## CHLSN Protein cholesin in Homo sapiens (entries 1 to 219 of 659)

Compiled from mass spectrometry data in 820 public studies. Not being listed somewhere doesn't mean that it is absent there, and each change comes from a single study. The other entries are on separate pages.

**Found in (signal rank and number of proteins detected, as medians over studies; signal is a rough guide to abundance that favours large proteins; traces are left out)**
• iPSC-derived dopaminergic neurons [no. 1000 of 8800 (1 study)]
• neural progenitor cells [no. 820 of 5700 (3 studies, 820 to 1300)]
• double-positive cells [no. 850 of 5800 (1 study)]
• neurons [no. 860 of 5800 (1 study)]
• HEK293A cells [no. 750 of 4400 (1 study)]
• SK-N-BE(2)-C cells [no. 820 of 4700 (1 study)]
• NCI-H660 cells [no. 1200 of 9500 (1 study)]
• EBC-1 cells [no. 890 of 5000 (2 studies, 590 to 1200)]
• SU-DIPGXIII cells [no. 660 of 2600 (1 study)]
• telencephalic organoids [no. 1000 of 5900 (1 study)]
• pancreatic cancer cells [no. 1100 of 7000 (2 studies, 980 to 1200)]
• stem cell-derived islets [no. 940 of 4700 (1 study)]
• neural stem cells [no. 1300 of 8400 (2 studies, 1100 to 1400)]
• Calu-3 cells [no. 1200 of 7400 (2 studies, 950 to 1500)]
• NCI-H1975 cells [no. 1300 of 7900 (1 study)]
• mobilized peripheral blood CD34+ cells [no. 1300 of 8300 (1 study)]
• MO3.13 cells [no. 620 of 1800 (2 studies, 53 to 1200)]
• HSC-6 cells [no. 830 of 3200 (1 study)]
• 1321N1 cells [no. 1500 of 11000 (1 study)]
• ABC-1 cells [no. 860 of 3300 (1 study)]
• LUHMES cells [no. 1000 of 4700 (2 studies, 790 to 1300)]
• SUIT-2.028 cells [no. 630 of 1700 (1 study)]
• lymphoma cell lines [no. 1400 of 9100 (1 study)]
• BLM cells [no. 1300 of 7700 (1 study)]
• A431 cells [no. 1200 of 6200 (4 studies, 1000 to 2000)]
• HMy2.C1R cells [no. 1300 of 7700 (1 study)]
• KM12C cells [no. 1300 of 6800 (1 study)]
• NT2 cells [no. 1200 of 6100 (2 studies, 1000 to 1400)]
• iPSC-derived cardiomyocyte differentiation culture [no. 1000 of 4400 (1 study)]
• H292 cells [no. 650 of 1700 (1 study)]
• iPSC-derived midbrain progenitor cells [no. 1300 of 6700 (1 study)]
• KM12SM cells [no. 1300 of 6700 (1 study)]
• HT-29 cells [no. 1300 of 6400 (4 studies, 1100 to 2300)]
• SW480 cells [no. 1500 of 7900 (5 studies, 1000 to 3300)]
• mammary xenograft tumor (Homo sapiens with Mus musculus) [no. 1500 of 8100 (1 study)]
• leukemic stem/progenitor cells [no. 1500 of 7800 (1 study)]
• A549-ACE2 cells (Homo sapiens with Severe acute respiratory syndrome-related coronavirus) [no. 1300 of 5700 (1 study)]
• H1299 cells [no. 1500 of 7300 (3 studies, 1300 to 2200)]
• Merkel cell carcinoma xenograft tumor (Homo sapiens with Mus musculus) [no. 1800 of 11000 (1 study)]
• A1847 cells [no. 1100 of 4400 (1 study)]
• Jurkat cells [no. 1400 of 6500 (15 studies, middle half 1400 to 2000)]
• ERα-CALUX cells [no. 1200 of 4700 (1 study)]
• LGG275 astrocytoma cells [no. 1300 of 5300 (1 study)]
• PSN1 cells [no. 1700 of 8900 (1 study)]
• OVCAR-8 cells [no. 1400 of 6000 (3 studies, 1400 to 4400)]
• GAMG cells [no. 1600 of 7000 (2 studies, 1500 to 1600)]
• MDA-MB-468 cells [no. 1500 of 6700 (3 studies, 1500 to 2900)]
• HaCaT cells (Homo sapiens with Human alphaherpesvirus 1) [no. 1400 of 5800 (1 study)]
• SK-MEL-28 cells [no. 2000 of 11000 (1 study)]
• trophectoderm-like cells [no. 1800 of 8600 (1 study)]
• prostate cancer cells [no. 1800 of 8400 (2 studies, 1400 to 2100)]
• LS174T cells [no. 1500 of 6000 (1 study)]
• Flp-In T-REx 293 cells [no. 1800 of 8300 (1 study)]
• brain microvascular endothelial cells [no. 1500 of 5900 (2 studies, 1400 to 1700)]
• HaCaT cells [no. 1400 of 4900 (6 studies, 720 to 2200)]
• Calu-3 cells (Homo sapiens with Severe acute respiratory syndrome coronavirus 2) [no. 1700 of 7400 (4 studies, 930 to 2300)]
• MIA PaCa-2 cells [no. 1600 of 6100 (9 studies, middle half 1300 to 1700)]
• colon organoids [no. 1800 of 7500 (1 study)]
• gingival epithelial cells [no. 690 of 1100 (1 study)]
• H1688 cells [no. 950 of 2200 (1 study)]
• LS180 cells [no. 2100 of 11000 (1 study)]
• induced pluripotent stem cells [no. 1800 of 7300 (17 studies, middle half 1600 to 2300)]
• HEK293 cells [no. 1700 of 6500 (38 studies, middle half 1300 to 2200)]
• AC16 cells [no. 1700 of 6500 (2 studies, 1500 to 1800)]
• prostate cancer organoids [no. 1800 of 7100 (1 study)]
• teratoma [no. 1200 of 3400 (1 study)]
• iPSC-derived neurons [no. 1700 of 6800 (6 studies, 1200 to 3900)]
• MEG-01 cells [no. 1800 of 7300 (2 studies, 1300 to 2300)]
• HepG2 cells [no. 1700 of 6700 (17 studies, middle half 1500 to 1900)]
• KCNR cells [no. 2000 of 8700 (1 study)]
• kidney organoids [no. 1300 of 3800 (2 studies, 1100 to 1600)]
• tumor [no. 1700 of 6200 (1 study)]
• BE(2)-C cells [no. 1600 of 5400 (2 studies, 1500 to 1700)]
• gastric cancer cell lines [no. 1900 of 7500 (1 study)]
• NT2-D1 cells [no. 1500 of 4800 (1 study)]
• pancreatic neuroendocrine neoplasm [no. 1800 of 7000 (1 study)]
• jejunal enteroids [no. 1800 of 6700 (1 study)]
• HepAD38 cells [no. 1500 of 4400 (1 study)]
• urothelial cells [no. 1900 of 7500 (1 study)]
• patient-derived tumoroids [no. 1800 of 6600 (1 study)]
• T-REx-293 cells [no. 1800 of 7100 (2 studies, 1800 to 1900)]
• Huh7 cells [no. 1900 of 7300 (10 studies, middle half 1600 to 2500)]
• H441 cells [no. 1900 of 7700 (2 studies, 1500 to 2400)]
• urothelial cells (Homo sapiens with BK polyomavirus) [no. 1900 of 7500 (1 study)]
• LPS141 cells [no. 1800 of 6600 (1 study)]
• SW620 cells [no. 1800 of 6700 (4 studies, 1500 to 3300)]
• ChiPS4 cells [no. 1400 of 3900 (1 study)]
• KYSE-270 cells [no. 2000 of 8300 (1 study)]
• MCF-7 cells [no. 1500 of 4400 (34 studies, middle half 1100 to 1800)]
• SCC-25 cells [no. 1300 of 3300 (1 study)]
• BPH1 cells [no. 900 of 1600 (1 study)]
• MKN cells [no. 1100 of 2200 (1 study)]
• prostate tumor orthograft (Homo sapiens with Mus musculus) [no. 1200 of 3000 (1 study)]
• SU.86.86 cells [no. 2000 of 7900 (1 study)]
• HAP1 cells [no. 1900 of 7000 (10 studies, middle half 1600 to 3000)]
• aortic smooth muscle cells [no. 1700 of 5300 (1 study)]
• keratinocytes [no. 1600 of 4600 (2 studies, 1200 to 1900)]
• colorectal adenoma [no. 1700 of 5200 (2 studies, 1400 to 1900)]
• Huh7 cells (Homo sapiens with Severe acute respiratory syndrome coronavirus 2) [no. 1800 of 5900 (2 studies, 1400 to 2100)]
• LNCaP cells [no. 1800 of 6000 (7 studies, 1000 to 2600)]
• 1411H cells [no. 1100 of 2100 (1 study)]
• OE33 cells [no. 1700 of 5500 (1 study)]
• 293T cells (Homo sapiens with Severe acute respiratory syndrome coronavirus 2) [no. 2000 of 7600 (1 study)]
• embryonic stem cells [no. 2000 of 7100 (6 studies, 1200 to 3400)]
• H4 cells [no. 1700 of 5100 (1 study)]
• SH-SY5Y cells [no. 2000 of 7300 (14 studies, middle half 1300 to 2500)]
• iPS cells [no. 1600 of 4300 (3 studies, 1300 to 2000)]
• lymphoblastoid cells [no. 1200 of 2700 (1 study)]
• iPSC-derived cardiomyocytes [no. 1800 of 6000 (5 studies, 870 to 2800)]
• T24 cells [no. 1600 of 4400 (4 studies, 240 to 2300)]
• SUP-T1 cells [no. 1200 of 2700 (2 studies, 850 to 1600)]
• JHOC-5 cells [no. 2000 of 6900 (2 studies)]
• 293T cells [no. 2100 of 7600 (1 study)]
• T47D cells [no. 1600 of 4200 (4 studies, 1400 to 2600)]
• KM12 cells [no. 1800 of 5500 (2 studies, 710 to 2900)]
• gingival fibroblasts (Homo sapiens with Human alphaherpesvirus 1) [no. 1700 of 5200 (1 study)]
• OVCAR-3 cells [no. 2300 of 8700 (2 studies, 1700 to 2800)]
• A549 cells (Homo sapiens with Influenza B virus) [no. 1800 of 5300 (1 study)]
• DAOY cells [no. 1900 of 5900 (2 studies, 1700 to 2100)]
• lentoid bodies [no. 2300 of 8700 (1 study)]
• SeAx cells [no. 1400 of 3500 (1 study)]
• MCF10A cells [no. 2000 of 6800 (6 studies, 1400 to 2900)]
• synovial fibroblasts [no. 1100 of 2200 (1 study)]
• endometrium [no. 1600 of 4000 (1 study)]
• HUVEC [no. 2000 of 6300 (6 studies, 1100 to 2400)]
• HEL cells [no. 1800 of 5500 (1 study)]
• SUM159PT cells [no. 1800 of 5500 (5 studies, 860 to 2200)]
• HBEC3-KT cells [no. 1700 of 4600 (1 study)]
• brain endothelial cells [no. 2300 of 8500 (1 study)]
• H1792 cells [no. 1300 of 2900 (1 study)]
• T cells [no. 1700 of 4400 (5 studies, 940 to 3000)]
• A375R cells [no. 1900 of 5600 (1 study)]
• blastocyst [no. 1900 of 5800 (1 study)]
• U2OS cells [no. 1800 of 5200 (18 studies, middle half 1400 to 2600)]
• hTERT RPE-1 cells [no. 2100 of 7100 (3 studies, 1600 to 4000)]
• MAST109 cells [no. 2400 of 8700 (1 study)]
• SK-MEL-239 cells [no. 1700 of 4700 (1 study)]
• 451Lu cells [no. 1600 of 4000 (1 study)]
• frontal lobe [no. 1400 of 3000 (1 study)]
• brain organoids (Homo sapiens with Oropouche virus) [no. 1900 of 5200 (1 study)]
• liver metastasis [no. 2200 of 7000 (1 study)]
• OV81.2 cells [no. 2200 of 7200 (1 study)]
• renal proximal tubular epithelial cells [no. 2200 of 7500 (1 study)]
• MKN45 cells [no. 1300 of 2400 (1 study)]
• SK-MEL-2 cells [no. 2100 of 6600 (1 study)]
• pluripotent stem cells [no. 1900 of 5600 (1 study)]
• IMR-32 cells [no. 1500 of 3200 (1 study)]
• A549 cells (Homo sapiens with Influenza A virus) [no. 1900 of 5600 (3 studies, 1700 to 2500)]
• A549 cells (Homo sapiens with Simian adenovirus Y25 with Severe acute respiratory syndrome coronavirus 2) [no. 2100 of 6400 (1 study)]
• medulloblastoma tumor [no. 2400 of 8300 (1 study)]
• PC-3 cells [no. 2200 of 6900 (7 studies, 1700 to 2900)]
• SK-MEL-147 cells [no. 2300 of 8000 (1 study)]
• IGROV1 cells [no. 1900 of 5200 (1 study)]
• renal proximal tubular epithelial cells (Homo sapiens with BK polyomavirus) [no. 2300 of 7500 (1 study)]
• MCF7-TR cells [no. 1500 of 3100 (1 study)]
• intrahepatic cholangiocarcinoma cell lines [no. 1400 of 2700 (1 study)]
• ventricular zone [no. 1400 of 2600 (1 study)]
• A549-ACE2 cells (Homo sapiens with Severe acute respiratory syndrome coronavirus 2) [no. 2000 of 5400 (2 studies, 1300 to 2700)]
• pancreatic stroma [no. 2000 of 5300 (1 study)]
• CHLA-266 cells [no. 1400 of 2700 (1 study)]
• AMO-1 cells [no. 2000 of 5300 (1 study)]
• CuFi-5 cells [no. 1700 of 3700 (1 study)]
• SK-N-BE(2) cells (Homo sapiens with Human alphaherpesvirus 3) [no. 2000 of 5600 (1 study)]
• choroid plexus organoids [no. 2200 of 6300 (1 study)]
• OMM2.3 cells [no. 1600 of 3300 (1 study)]
• A549-ACE2 cells [no. 2000 of 5400 (2 studies, 1300 to 2800)]
• A549 cells (Homo sapiens with Severe acute respiratory syndrome coronavirus 2) [no. 1800 of 4500 (3 studies, 1400 to 2600)]
• LX-2 cells [no. 2400 of 7300 (2 studies, 1800 to 2900)]
• iPSC-derived cardiac cells [no. 2300 of 6800 (1 study)]
• HPAF-II cells [no. 1600 of 3400 (2 studies, 1000 to 2200)]
• HLE-B3 cells [no. 1900 of 4600 (1 study)]
• 22Rv1 cells [no. 2000 of 5200 (7 studies, 720 to 2300)]
• VL-17A cells [no. 2200 of 6100 (1 study)]
• luminal progenitor cells [no. 2100 of 5800 (1 study)]
• Panc-1 cells [no. 2300 of 6600 (5 studies, 1300 to 2800)]
• Huh7 xenograft tumor (Homo sapiens with Mus musculus) [no. 1800 of 4400 (1 study)]
• kidney endothelial cells [no. 2600 of 8500 (1 study)]
• umbilical vein endothelial cells [no. 2100 of 5900 (3 studies, 1300 to 4200)]
• iPSC-derived myoblasts [no. 2100 of 5700 (1 study)]
• cortical plate [no. 1400 of 2600 (1 study)]
• RKO cells [no. 2200 of 5900 (7 studies, 1200 to 4900)]
• NUGC-4 cells [no. 1300 of 2300 (1 study)]
• NCI-H292 cells [no. 2200 of 6000 (1 study)]
• patient-derived glioblastoma cells [no. 1800 of 4100 (1 study)]
• aortic endothelial cells [no. 2600 of 8600 (1 study)]
• iPSC-derived endothelial cells [no. 2300 of 6700 (1 study)]
• BT-474 cells [no. 2200 of 6100 (3 studies, 1300 to 2600)]
• CD4+ T cells [no. 2500 of 7700 (3 studies, 1700 to 2700)]
• A549 cells [no. 2300 of 6300 (22 studies, middle half 2000 to 2800)]
• TT cells [no. 2600 of 8100 (1 study)]
• glioblastoma primary cells [no. 1600 of 3200 (1 study)]
• HUVEC-CS cells [no. 2200 of 5900 (1 study)]
• HEK293T cells [no. 2100 of 5500 (39 studies, middle half 1400 to 2400)]
• endothelial colony forming cells [no. 2600 of 8300 (1 study)]
• NB4 cells [no. 2200 of 6000 (1 study)]
• HMC3 cells [no. 2600 of 8100 (2 studies, 1700 to 3400)]
• U251 cells [no. 2100 of 5400 (3 studies, 1700 to 3200)]
• differentiated neural progenitor cells [no. 2200 of 5900 (1 study)]
• MEL202 R625G-DEG cells [no. 2600 of 7900 (1 study)]
• WPMY-1 cells [no. 1600 of 3100 (1 study)]
• U-87 MG cells [no. 2600 of 7900 (2 studies, 2300 to 2900)]
• MOLM-13 cells [no. 2200 of 5800 (3 studies, 1000 to 3200)]
• NLF cells [no. 1800 of 3600 (1 study)]
• HMEC-1 cells [no. 1700 of 3300 (1 study)]
• CD8+ CAR-T cells [no. 2400 of 6400 (1 study)]
• cardiac organoids [no. 1900 of 3900 (1 study)]
• A431/CCKBR cells [no. 1800 of 3500 (1 study)]
• cerebral organoids [no. 2200 of 5700 (6 studies, 1200 to 3400)]
• SF188 cells [no. 1600 of 2800 (1 study)]
• DLD-1 cells [no. 2000 of 4600 (7 studies, 1400 to 2400)]
• liver sinusoidal endothelial cells [no. 2500 of 6800 (1 study)]
• LN-18 cells [no. 1400 of 2300 (1 study)]
• ACH-3P cells [no. 1500 of 2600 (1 study)]
• pancreatic cancer cell lines [no. 1800 of 3500 (1 study)]
• OMM2.5 cells [no. 1700 of 3400 (1 study)]
• dermal fibroblasts [no. 2300 of 6100 (4 studies, 1400 to 4300)]
• glioma stem cells [no. 2800 of 8500 (2 studies, 2400 to 3200)]
• spleen [no. 1700 of 3200 (1 study)]
• pluripotent stem cell-derived neurons [no. 1900 of 4100 (1 study)]